# Os02g0139300 – Os02g0139300 protein, Oryza sativa

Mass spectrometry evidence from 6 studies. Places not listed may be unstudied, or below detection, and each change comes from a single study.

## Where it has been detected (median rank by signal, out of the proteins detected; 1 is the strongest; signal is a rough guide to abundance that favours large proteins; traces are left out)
shoot (Oryza sativa with Rhizoctonia solani) | rank 770 of 4300 (1 study)
shoot | rank 790 of 4300 (1 study)
seed | rank 2000 of 6000 (1 study)
seedling | rank 2300 of 4200 (1 study)
leaf | rank 3900 of 7700 (4 studies, 2300 to 5000)

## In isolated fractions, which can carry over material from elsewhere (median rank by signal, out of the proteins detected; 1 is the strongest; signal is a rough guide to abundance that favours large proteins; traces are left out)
shoot, extracellular vesicles (Oryza sativa with Rhizoctonia solani) | rank 230 of 3300 (1 study)
shoot, extracellular vesicles | rank 310 of 3900 (1 study)